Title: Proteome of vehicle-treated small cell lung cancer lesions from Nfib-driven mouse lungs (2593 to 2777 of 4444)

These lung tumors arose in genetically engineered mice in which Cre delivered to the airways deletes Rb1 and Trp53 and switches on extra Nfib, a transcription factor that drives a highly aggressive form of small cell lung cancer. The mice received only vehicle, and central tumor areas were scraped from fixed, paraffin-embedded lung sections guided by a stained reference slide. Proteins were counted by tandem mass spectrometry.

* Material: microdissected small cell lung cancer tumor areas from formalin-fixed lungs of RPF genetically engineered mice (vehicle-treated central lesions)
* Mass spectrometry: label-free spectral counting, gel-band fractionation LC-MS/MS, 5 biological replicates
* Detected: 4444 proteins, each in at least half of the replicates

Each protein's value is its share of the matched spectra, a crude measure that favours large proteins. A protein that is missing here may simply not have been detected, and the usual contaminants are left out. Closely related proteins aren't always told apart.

{"rank": 2593, "symbol": "Pfdn1", "description": "Prefoldin subunit 1", "amount (ppm)": 48, "found_in": "5/5"}
{"rank": 2594, "symbol": "Abcb6", "description": "ATP-binding cassette sub-family B member 6", "amount (ppm)": 48, "found_in": "5/5"}
{"rank": 2595, "symbol": "Xrn1", "description": "5'-3' exoribonuclease 1", "amount (ppm)": 48, "found_in": "5/5"}
{"rank": 2596, "symbol": "Mrps23", "description": "Small ribosomal subunit protein mS23", "amount (ppm)": 48, "found_in": "5/5"}
{"rank": 2597, "symbol": "Rpf2", "description": "Ribosome production factor 2 homolog", "amount (ppm)": 48, "found_in": "5/5"}
{"rank": 2598, "symbol": "Palm", "description": "Paralemmin-1", "amount (ppm)": 48, "found_in": "5/5"}
{"rank": 2599, "symbol": "Cpt1a", "description": "Carnitine O-palmitoyltransferase 1, liver isoform", "amount (ppm)": 48, "found_in": "5/5"}
{"rank": 2600, "symbol": "Mta3", "description": "Metastasis-associated protein MTA3", "amount (ppm)": 48, "found_in": "5/5"}
{"rank": 2601, "symbol": "Tssc4", "description": "U5 small nuclear ribonucleoprotein TSSC4", "amount (ppm)": 48, "found_in": "5/5"}
{"rank": 2602, "symbol": "Pithd1", "description": "PITH domain-containing protein 1", "amount (ppm)": 48, "found_in": "5/5"}
{"rank": 2603, "symbol": "Gprc5a", "description": "Retinoic acid-induced protein 3", "amount (ppm)": 48, "found_in": "5/5"}
{"rank": 2604, "symbol": "Mrpl23", "description": "Large ribosomal subunit protein uL23m", "amount (ppm)": 48, "found_in": "5/5"}
{"rank": 2605, "symbol": "Gng12", "description": "Guanine nucleotide-binding protein G(I)/G(S)/G(O) subunit gamma-12", "amount (ppm)": 48, "found_in": "5/5"}
{"rank": 2606, "symbol": "Lgals9", "description": "Galectin-9", "amount (ppm)": 48, "found_in": "5/5"}
{"rank": 2607, "symbol": "Wtap", "description": "Pre-mRNA-splicing regulator WTAP", "amount (ppm)": 48, "found_in": "5/5"}
{"rank": 2608, "symbol": "Leo1", "description": "RNA polymerase-associated protein LEO1", "amount (ppm)": 48, "found_in": "5/5"}
{"rank": 2609, "symbol": "Vps53", "description": "Vacuolar protein sorting-associated protein 53 homolog", "amount (ppm)": 48, "found_in": "5/5"}
{"rank": 2610, "symbol": "Sdcbp", "description": "Syntenin-1", "amount (ppm)": 48, "found_in": "5/5"}
{"rank": 2611, "symbol": "Srl", "description": "Sarcalumenin", "amount (ppm)": 48, "found_in": "5/5"}
{"rank": 2612, "symbol": "Tia1", "description": "Cytotoxic granule associated RNA binding protein TIA1", "amount (ppm)": 48, "found_in": "5/5"}
{"rank": 2613, "symbol": "Ublcp1", "description": "Ubiquitin-like domain-containing CTD phosphatase 1", "amount (ppm)": 48, "found_in": "5/5"}
{"rank": 2614, "symbol": "C8b", "description": "Complement component C8 beta chain", "amount (ppm)": 48, "found_in": "5/5"}
{"rank": 2615, "symbol": "Afg2a", "description": "ATPase family gene 2 protein homolog A", "amount (ppm)": 48, "found_in": "5/5"}
{"rank": 2616, "symbol": "Oga", "description": "Protein O-GlcNAcase", "amount (ppm)": 48, "found_in": "5/5"}
{"rank": 2617, "symbol": "Pmvk", "description": "Phosphomevalonate kinase", "amount (ppm)": 48, "found_in": "5/5"}
{"rank": 2618, "symbol": "Lancl1", "description": "Glutathione S-transferase LANCL1", "amount (ppm)": 48, "found_in": "5/5"}
{"rank": 2619, "symbol": "Cd47", "description": "Leukocyte surface antigen CD47", "amount (ppm)": 48, "found_in": "5/5"}
{"rank": 2620, "symbol": "Thoc6", "description": "THO complex subunit 6 homolog", "amount (ppm)": 48, "found_in": "5/5"}
{"rank": 2621, "symbol": "Rras", "description": "Ras-related protein R-Ras", "amount (ppm)": 48, "found_in": "5/5"}
{"rank": 2622, "symbol": "Mtfr1l", "description": "Mitochondrial fission regulator 1-like", "amount (ppm)": 48, "found_in": "5/5"}
{"rank": 2623, "symbol": "Ppp1r21", "description": "Protein phosphatase 1 regulatory subunit 21", "amount (ppm)": 48, "found_in": "4/5"}
{"rank": 2624, "symbol": "Nptn", "description": "Neuroplastin", "amount (ppm)": 48, "found_in": "5/5"}
{"rank": 2625, "symbol": "Qrich1", "description": "Transcriptional regulator QRICH1", "amount (ppm)": 48, "found_in": "5/5"}
{"rank": 2626, "symbol": "Mrps22", "description": "Small ribosomal subunit protein mS22", "amount (ppm)": 48, "found_in": "5/5"}
{"rank": 2627, "symbol": "Cfap57", "description": "Cilia- and flagella-associated protein 57", "amount (ppm)": 48, "found_in": "5/5"}
{"rank": 2628, "symbol": "Ltbp4", "description": "Latent-transforming growth factor beta-binding protein 4", "amount (ppm)": 48, "found_in": "4/5"}
{"rank": 2629, "symbol": "Sbno1/Sbno2", "description": "Protein strawberry notch homolog 1", "amount (ppm)": 48, "found_in": "5/5"}
{"rank": 2630, "symbol": "Sms", "description": "Spermine synthase", "amount (ppm)": 48, "found_in": "5/5"}
{"rank": 2631, "symbol": "Rnaseh2a", "description": "Ribonuclease H2 subunit A", "amount (ppm)": 48, "found_in": "5/5"}
{"rank": 2632, "symbol": "Pip4k2b/Pip4k2a", "description": "Phosphatidylinositol 5-phosphate 4-kinase type-2 beta", "amount (ppm)": 48, "found_in": "4/5"}
{"rank": 2633, "symbol": "Dna2", "description": "DNA replication ATP-dependent helicase/nuclease DNA2", "amount (ppm)": 47, "found_in": "5/5"}
{"rank": 2634, "symbol": "Gpx4", "description": "Phospholipid hydroperoxide glutathione peroxidase GPX4", "amount (ppm)": 47, "found_in": "5/5"}
{"rank": 2635, "symbol": "Mepce", "description": "7SK snRNA methylphosphate capping enzyme", "amount (ppm)": 47, "found_in": "5/5"}
{"rank": 2636, "symbol": "Map2k2", "description": "Dual specificity mitogen-activated protein kinase kinase 2", "amount (ppm)": 47, "found_in": "5/5"}
{"rank": 2637, "symbol": "Mob1a", "description": "MOB kinase activator 1A", "amount (ppm)": 47, "found_in": "5/5"}
{"rank": 2638, "symbol": "Snx12", "description": "Sorting nexin-12", "amount (ppm)": 47, "found_in": "5/5"}
{"rank": 2639, "symbol": "Gaa", "description": "Lysosomal alpha-glucosidase", "amount (ppm)": 47, "found_in": "5/5"}
{"rank": 2640, "symbol": "Wnk1/Wnk3", "description": "Serine/threonine-protein kinase WNK1", "amount (ppm)": 47, "found_in": "5/5"}
{"rank": 2641, "symbol": "Emc8", "description": "ER membrane protein complex subunit 8", "amount (ppm)": 47, "found_in": "5/5"}
{"rank": 2642, "symbol": "Cygb", "description": "Cytoglobin", "amount (ppm)": 47, "found_in": "5/5"}
{"rank": 2643, "symbol": "Rac2", "description": "Ras-related C3 botulinum toxin substrate 2", "amount (ppm)": 46, "found_in": "5/5"}
{"rank": 2644, "symbol": "Sirt2", "description": "NAD-dependent protein deacetylase sirtuin-2", "amount (ppm)": 46, "found_in": "5/5"}
{"rank": 2645, "symbol": "Cryzl1", "description": "Quinone oxidoreductase-like protein 1", "amount (ppm)": 46, "found_in": "5/5"}
{"rank": 2646, "symbol": "Crebbp", "description": "Histone lysine acetyltransferase CREBBP", "amount (ppm)": 46, "found_in": "4/5"}
{"rank": 2647, "symbol": "Npc2", "description": "NPC intracellular cholesterol transporter 2", "amount (ppm)": 46, "found_in": "5/5"}
{"rank": 2648, "symbol": "Wnk2", "description": "Serine/threonine-protein kinase WNK2", "amount (ppm)": 46, "found_in": "5/5"}
{"rank": 2649, "symbol": "Slc25a1", "description": "Tricarboxylate transport protein, mitochondrial", "amount (ppm)": 46, "found_in": "5/5"}
{"rank": 2650, "symbol": "Ifitm3", "description": "Interferon-induced transmembrane protein 3", "amount (ppm)": 46, "found_in": "5/5"}
{"rank": 2651, "symbol": "Pacsin2", "description": "Protein kinase C and casein kinase substrate in neurons protein 2", "amount (ppm)": 46, "found_in": "5/5"}
{"rank": 2652, "symbol": "Nid2", "description": "Nidogen-2", "amount (ppm)": 46, "found_in": "4/5"}
{"rank": 2653, "symbol": "Rbm42", "description": "RNA-binding protein 42", "amount (ppm)": 45, "found_in": "5/5"}
{"rank": 2654, "symbol": "Ldb3", "description": "LIM domain-binding protein 3", "amount (ppm)": 45, "found_in": "5/5"}
{"rank": 2655, "symbol": "Vps33a", "description": "Vacuolar protein sorting-associated protein 33A", "amount (ppm)": 45, "found_in": "5/5"}
{"rank": 2656, "symbol": "Jmjd6", "description": "Bifunctional arginine demethylase and lysyl-hydroxylase JMJD6", "amount (ppm)": 45, "found_in": "5/5"}
{"rank": 2657, "symbol": "Ivns1abp", "description": "Influenza virus NS1A-binding protein homolog", "amount (ppm)": 45, "found_in": "5/5"}
{"rank": 2658, "symbol": "Tp53rkb", "description": "EKC/KEOPS complex subunit Tp53rkb", "amount (ppm)": 45, "found_in": "5/5"}
{"rank": 2659, "symbol": "Rrp1", "description": "Ribosomal RNA processing protein 1 homolog A", "amount (ppm)": 45, "found_in": "5/5"}
{"rank": 2660, "symbol": "Cdc16", "description": "Cell division cycle protein 16 homolog", "amount (ppm)": 45, "found_in": "4/5"}
{"rank": 2661, "symbol": "Qki", "description": "KH domain-containing RNA-binding protein QKI", "amount (ppm)": 45, "found_in": "5/5"}
{"rank": 2662, "symbol": "Mcu", "description": "Calcium uniporter protein, mitochondrial", "amount (ppm)": 45, "found_in": "5/5"}
{"rank": 2663, "symbol": "Gstt1", "description": "Glutathione S-transferase theta-1", "amount (ppm)": 45, "found_in": "4/5"}
{"rank": 2664, "symbol": "Brd7", "description": "Bromodomain-containing protein 7", "amount (ppm)": 45, "found_in": "5/5"}
{"rank": 2665, "symbol": "Nelfcd", "description": "Negative elongation factor D", "amount (ppm)": 45, "found_in": "5/5"}
{"rank": 2666, "symbol": "Med15", "description": "Mediator of RNA polymerase II transcription subunit 15", "amount (ppm)": 45, "found_in": "5/5"}
{"rank": 2667, "symbol": "Tecpr1", "description": "Tectonin beta-propeller repeat-containing protein 1", "amount (ppm)": 45, "found_in": "4/5"}
{"rank": 2668, "symbol": "Irf2bpl", "description": "Probable E3 ubiquitin-protein ligase IRF2BPL", "amount (ppm)": 45, "found_in": "5/5"}
{"rank": 2669, "symbol": "Pole3", "description": "DNA polymerase epsilon subunit 3", "amount (ppm)": 45, "found_in": "5/5"}
{"rank": 2670, "symbol": "Nup188", "description": "Nucleoporin NUP188", "amount (ppm)": 45, "found_in": "4/5"}
{"rank": 2671, "symbol": "Ntmt1", "description": "N-terminal Xaa-Pro-Lys N-methyltransferase 1", "amount (ppm)": 45, "found_in": "5/5"}
{"rank": 2672, "symbol": "Grk2/Grk3", "description": "Beta-adrenergic receptor kinase 1", "amount (ppm)": 45, "found_in": "5/5"}
{"rank": 2673, "symbol": "Prpf38b", "description": "Pre-mRNA-splicing factor 38B", "amount (ppm)": 45, "found_in": "5/5"}
{"rank": 2674, "symbol": "Icam2", "description": "Intercellular adhesion molecule 2", "amount (ppm)": 45, "found_in": "5/5"}
{"rank": 2675, "symbol": "Col6a2", "description": "Collagen alpha-2(VI) chain", "amount (ppm)": 45, "found_in": "5/5"}
{"rank": 2676, "symbol": "Plcg2", "description": "1-phosphatidylinositol 4,5-bisphosphate phosphodiesterase gamma-2", "amount (ppm)": 45, "found_in": "5/5"}
{"rank": 2677, "symbol": "Nedd1", "description": "Protein NEDD1", "amount (ppm)": 45, "found_in": "5/5"}
{"rank": 2678, "symbol": "Scamp3", "description": "Secretory carrier-associated membrane protein 3", "amount (ppm)": 45, "found_in": "5/5"}
{"rank": 2679, "symbol": "Ndufs4", "description": "NADH dehydrogenase [ubiquinone] iron-sulfur protein 4, mitochondrial", "amount (ppm)": 45, "found_in": "5/5"}
{"rank": 2680, "symbol": "Cds2", "description": "Phosphatidate cytidylyltransferase 2", "amount (ppm)": 45, "found_in": "5/5"}
{"rank": 2681, "symbol": "Gfm1", "description": "Elongation factor G, mitochondrial", "amount (ppm)": 45, "found_in": "5/5"}
{"rank": 2682, "symbol": "Myadm", "description": "Myeloid-associated differentiation marker", "amount (ppm)": 45, "found_in": "5/5"}
{"rank": 2683, "symbol": "Arl6", "description": "ADP-ribosylation factor-like protein 6", "amount (ppm)": 45, "found_in": "5/5"}
{"rank": 2684, "symbol": "Clpp", "description": "ATP-dependent Clp protease proteolytic subunit, mitochondrial", "amount (ppm)": 45, "found_in": "5/5"}
{"rank": 2685, "symbol": "Dbt", "description": "Lipoamide acyltransferase component of branched-chain alpha-keto acid dehydrogenase complex, mitochondrial", "amount (ppm)": 45, "found_in": "5/5"}
{"rank": 2686, "symbol": "Akt2", "description": "RAC-beta serine/threonine-protein kinase", "amount (ppm)": 45, "found_in": "5/5"}
{"rank": 2687, "symbol": "Rnf114", "description": "E3 ubiquitin-protein ligase RNF114", "amount (ppm)": 45, "found_in": "5/5"}
{"rank": 2688, "symbol": "Flot1", "description": "Flotillin-1", "amount (ppm)": 45, "found_in": "5/5"}
{"rank": 2689, "symbol": "Dcn", "description": "Decorin", "amount (ppm)": 45, "found_in": "5/5"}
{"rank": 2690, "symbol": "Akr1b8/Akr1b7", "description": "Aldose reductase-related protein 2", "amount (ppm)": 44, "found_in": "5/5"}
{"rank": 2691, "symbol": "Gtf3c2", "description": "General transcription factor 3C polypeptide 2", "amount (ppm)": 44, "found_in": "5/5"}
{"rank": 2692, "symbol": "Snap29", "description": "Synaptosomal-associated protein 29", "amount (ppm)": 44, "found_in": "5/5"}
{"rank": 2693, "symbol": "Dctpp1", "description": "dCTP pyrophosphatase 1", "amount (ppm)": 44, "found_in": "5/5"}
{"rank": 2694, "symbol": "Nhp2", "description": "H/ACA ribonucleoprotein complex subunit 2", "amount (ppm)": 44, "found_in": "5/5"}
{"rank": 2695, "symbol": "Ssr1", "description": "Translocon-associated protein subunit alpha", "amount (ppm)": 44, "found_in": "5/5"}
{"rank": 2696, "symbol": "Lsm8", "description": "U6 snRNA-associated Sm-like protein LSm8", "amount (ppm)": 44, "found_in": "5/5"}
{"rank": 2697, "symbol": "Rbpj/Rbpjl", "description": "Recombining binding protein suppressor of hairless", "amount (ppm)": 44, "found_in": "5/5"}
{"rank": 2698, "symbol": "Vta1", "description": "Vacuolar protein sorting-associated protein VTA1 homolog", "amount (ppm)": 44, "found_in": "5/5"}
{"rank": 2699, "symbol": "Palld", "description": "Palladin", "amount (ppm)": 44, "found_in": "4/5"}
{"rank": 2700, "symbol": "Srbd1", "description": "S1 RNA-binding domain-containing protein 1", "amount (ppm)": 44, "found_in": "5/5"}
{"rank": 2701, "symbol": "Sar1b", "description": "Small COPII coat GTPase SAR1B", "amount (ppm)": 44, "found_in": "5/5"}
{"rank": 2702, "symbol": "Vamp3/Vamp1", "description": "Vesicle-associated membrane protein 3", "amount (ppm)": 44, "found_in": "5/5"}
{"rank": 2703, "symbol": "Nipsnap3b", "description": "Protein NipSnap homolog 3B", "amount (ppm)": 44, "found_in": "5/5"}
{"rank": 2704, "symbol": "Nxn", "description": "Nucleoredoxin", "amount (ppm)": 44, "found_in": "5/5"}
{"rank": 2705, "symbol": "Kif2c", "description": "Kinesin-like protein KIF2C", "amount (ppm)": 44, "found_in": "5/5"}
{"rank": 2706, "symbol": "Parvb", "description": "Beta-parvin", "amount (ppm)": 44, "found_in": "5/5"}
{"rank": 2707, "symbol": "Nr2c2", "description": "Nuclear receptor subfamily 2 group C member 2", "amount (ppm)": 44, "found_in": "5/5"}
{"rank": 2708, "symbol": "Cuta", "description": "Protein CutA", "amount (ppm)": 44, "found_in": "5/5"}
{"rank": 2709, "symbol": "Acyp2", "description": "Acylphosphatase-2", "amount (ppm)": 44, "found_in": "5/5"}
{"rank": 2710, "symbol": "Pbx1/Pbx2", "description": "Pre-B-cell leukemia transcription factor 1", "amount (ppm)": 44, "found_in": "5/5"}
{"rank": 2711, "symbol": "Q80X32", "description": "UPF0461 protein C5orf24 homolog", "amount (ppm)": 44, "found_in": "5/5"}
{"rank": 2712, "symbol": "Phf5a", "description": "PHD finger-like domain-containing protein 5A", "amount (ppm)": 44, "found_in": "5/5"}
{"rank": 2713, "symbol": "Ddx3y", "description": "ATP-dependent RNA helicase DDX3Y", "amount (ppm)": 44, "found_in": "5/5"}
{"rank": 2714, "symbol": "Bckdha", "description": "2-oxoisovalerate dehydrogenase subunit alpha, mitochondrial", "amount (ppm)": 44, "found_in": "5/5"}
{"rank": 2715, "symbol": "Zfp41", "description": "Zinc finger protein 41", "amount (ppm)": 44, "found_in": "4/5"}
{"rank": 2716, "symbol": "Bud23", "description": "18S rRNA (guanine-N(7))-methyltransferase", "amount (ppm)": 43, "found_in": "4/5"}
{"rank": 2717, "symbol": "Rprd1a", "description": "Regulation of nuclear pre-mRNA domain-containing protein 1A", "amount (ppm)": 43, "found_in": "5/5"}
{"rank": 2718, "symbol": "Sec61a1", "description": "Protein transport protein Sec61 subunit alpha isoform 1", "amount (ppm)": 43, "found_in": "5/5"}
{"rank": 2719, "symbol": "Praf2", "description": "PRA1 family protein 2", "amount (ppm)": 43, "found_in": "5/5"}
{"rank": 2720, "symbol": "Adam10", "description": "Disintegrin and metalloproteinase domain-containing protein 10", "amount (ppm)": 43, "found_in": "5/5"}
{"rank": 2721, "symbol": "Magt1", "description": "Dolichyl-diphosphooligosaccharide--protein glycosyltransferase subunit MAGT1", "amount (ppm)": 43, "found_in": "5/5"}
{"rank": 2722, "symbol": "Synj2bp", "description": "Synaptojanin-2-binding protein", "amount (ppm)": 43, "found_in": "5/5"}
{"rank": 2723, "symbol": "Snrpc", "description": "U1 small nuclear ribonucleoprotein C", "amount (ppm)": 43, "found_in": "5/5"}
{"rank": 2724, "symbol": "Dimt1", "description": "Dimethyladenosine transferase", "amount (ppm)": 43, "found_in": "5/5"}
{"rank": 2725, "symbol": "Insc", "description": "Protein inscuteable homolog", "amount (ppm)": 43, "found_in": "5/5"}
{"rank": 2726, "symbol": "Tjp3", "description": "Tight junction protein ZO-3", "amount (ppm)": 43, "found_in": "5/5"}
{"rank": 2727, "symbol": "Uck1", "description": "Uridine-cytidine kinase 1", "amount (ppm)": 43, "found_in": "5/5"}
{"rank": 2728, "symbol": "Ccdc6", "description": "Coiled-coil domain-containing protein 6", "amount (ppm)": 43, "found_in": "5/5"}
{"rank": 2729, "symbol": "Gsto1/Gsto2", "description": "Glutathione S-transferase omega-1", "amount (ppm)": 43, "found_in": "5/5"}
{"rank": 2730, "symbol": "Toe1", "description": "Target of EGR1 protein 1", "amount (ppm)": 43, "found_in": "5/5"}
{"rank": 2731, "symbol": "Htt", "description": "Huntingtin", "amount (ppm)": 43, "found_in": "5/5"}
{"rank": 2732, "symbol": "Nsd3", "description": "Histone-lysine N-methyltransferase NSD3", "amount (ppm)": 43, "found_in": "5/5"}
{"rank": 2733, "symbol": "Ccnb1", "description": "G2/mitotic-specific cyclin-B1", "amount (ppm)": 43, "found_in": "5/5"}
{"rank": 2734, "symbol": "Rassf2/Rassf4", "description": "Ras association domain-containing protein 2", "amount (ppm)": 43, "found_in": "5/5"}
{"rank": 2735, "symbol": "Prph", "description": "Peripherin", "amount (ppm)": 43, "found_in": "5/5"}
{"rank": 2736, "symbol": "Dcaf1", "description": "DDB1- and CUL4-associated factor 1", "amount (ppm)": 42, "found_in": "5/5"}
{"rank": 2737, "symbol": "S100a13", "description": "Protein S100-A13", "amount (ppm)": 42, "found_in": "5/5"}
{"rank": 2738, "symbol": "Saal1", "description": "Protein SAAL1", "amount (ppm)": 42, "found_in": "5/5"}
{"rank": 2739, "symbol": "Mark1/Mark4", "description": "Serine/threonine-protein kinase MARK1", "amount (ppm)": 42, "found_in": "5/5"}
{"rank": 2740, "symbol": "Cetn2/Cetn4/Cetn1", "description": "Centrin-2", "amount (ppm)": 42, "found_in": "5/5"}
{"rank": 2741, "symbol": "Brcc3", "description": "Lys-63-specific deubiquitinase BRCC36", "amount (ppm)": 42, "found_in": "5/5"}
{"rank": 2742, "symbol": "Nppa", "description": "Natriuretic peptides A", "amount (ppm)": 42, "found_in": "4/5"}
{"rank": 2743, "symbol": "Timm9", "description": "Mitochondrial import inner membrane translocase subunit Tim9", "amount (ppm)": 42, "found_in": "5/5"}
{"rank": 2744, "symbol": "Cnpy4", "description": "Protein canopy homolog 4", "amount (ppm)": 42, "found_in": "5/5"}
{"rank": 2745, "symbol": "Cdk6", "description": "Cyclin-dependent kinase 6", "amount (ppm)": 42, "found_in": "5/5"}
{"rank": 2746, "symbol": "Tomm20", "description": "Mitochondrial import receptor subunit TOM20 homolog", "amount (ppm)": 41, "found_in": "5/5"}
{"rank": 2747, "symbol": "Nop16", "description": "Nucleolar protein 16", "amount (ppm)": 41, "found_in": "5/5"}
{"rank": 2748, "symbol": "Cbx2", "description": "Chromobox protein homolog 2", "amount (ppm)": 41, "found_in": "5/5"}
{"rank": 2749, "symbol": "Igfals", "description": "Insulin-like growth factor-binding protein complex acid labile subunit", "amount (ppm)": 41, "found_in": "5/5"}
{"rank": 2750, "symbol": "Srek1", "description": "Splicing regulatory glutamine/lysine-rich protein 1", "amount (ppm)": 41, "found_in": "5/5"}
{"rank": 2751, "symbol": "Camp", "description": "Cathelicidin antimicrobial peptide", "amount (ppm)": 41, "found_in": "5/5"}
{"rank": 2752, "symbol": "Rbm7", "description": "RNA-binding protein 7", "amount (ppm)": 41, "found_in": "5/5"}
{"rank": 2753, "symbol": "Asl", "description": "Argininosuccinate lyase", "amount (ppm)": 41, "found_in": "5/5"}
{"rank": 2754, "symbol": "Exosc7", "description": "Exosome complex exonuclease RRP42", "amount (ppm)": 41, "found_in": "5/5"}
{"rank": 2755, "symbol": "Ephx1", "description": "Epoxide hydrolase 1", "amount (ppm)": 41, "found_in": "5/5"}
{"rank": 2756, "symbol": "Plekho1", "description": "Pleckstrin homology domain-containing family O member 1", "amount (ppm)": 41, "found_in": "5/5"}
{"rank": 2757, "symbol": "Myl3", "description": "Myosin light chain 3", "amount (ppm)": 41, "found_in": "5/5"}
{"rank": 2758, "symbol": "Snx18", "description": "Sorting nexin-18", "amount (ppm)": 41, "found_in": "4/5"}
{"rank": 2759, "symbol": "Aldh3a2", "description": "Aldehyde dehydrogenase family 3 member A2", "amount (ppm)": 41, "found_in": "5/5"}
{"rank": 2760, "symbol": "Suz12", "description": "Polycomb protein Suz12", "amount (ppm)": 41, "found_in": "5/5"}
{"rank": 2761, "symbol": "Ndrg2", "description": "Protein NDRG2", "amount (ppm)": 41, "found_in": "5/5"}
{"rank": 2762, "symbol": "Igsf8", "description": "Immunoglobulin superfamily member 8", "amount (ppm)": 41, "found_in": "4/5"}
{"rank": 2763, "symbol": "Acot13", "description": "Acyl-coenzyme A thioesterase 13", "amount (ppm)": 41, "found_in": "5/5"}
{"rank": 2764, "symbol": "Scamp2", "description": "Secretory carrier-associated membrane protein 2", "amount (ppm)": 41, "found_in": "4/5"}
{"rank": 2765, "symbol": "Prrc2b", "description": "Protein PRRC2B", "amount (ppm)": 41, "found_in": "5/5"}
{"rank": 2766, "symbol": "Nkap", "description": "NF-kappa-B-activating protein", "amount (ppm)": 41, "found_in": "5/5"}
{"rank": 2767, "symbol": "Ppl", "description": "Periplakin", "amount (ppm)": 41, "found_in": "3/5"}
{"rank": 2768, "symbol": "Ppp3r1", "description": "Calcineurin subunit B type 1", "amount (ppm)": 41, "found_in": "5/5"}
{"rank": 2769, "symbol": "Otud6b", "description": "Deubiquitinase OTUD6B", "amount (ppm)": 41, "found_in": "5/5"}
{"rank": 2770, "symbol": "Ddx47", "description": "Probable ATP-dependent RNA helicase DDX47", "amount (ppm)": 41, "found_in": "5/5"}
{"rank": 2771, "symbol": "Pacsin1", "description": "Protein kinase C and casein kinase substrate in neurons protein 1", "amount (ppm)": 41, "found_in": "5/5"}
{"rank": 2772, "symbol": "Acss1", "description": "Acetyl-coenzyme A synthetase 2-like, mitochondrial", "amount (ppm)": 41, "found_in": "4/5"}
{"rank": 2773, "symbol": "Fhl3", "description": "Four and a half LIM domains protein 3", "amount (ppm)": 41, "found_in": "4/5"}
{"rank": 2774, "symbol": "Mprip", "description": "Myosin phosphatase Rho-interacting protein", "amount (ppm)": 41, "found_in": "4/5"}
{"rank": 2775, "symbol": "Cd81", "description": "CD81 antigen", "amount (ppm)": 41, "found_in": "5/5"}
{"rank": 2776, "symbol": "Cdc42bpb", "description": "Serine/threonine-protein kinase MRCK beta", "amount (ppm)": 41, "found_in": "5/5"}
{"rank": 2777, "symbol": "Ephb3/Ephb4/Ephb1/…", "description": "Ephrin type-B receptor 3", "amount (ppm)": 41, "found_in": "4/5"}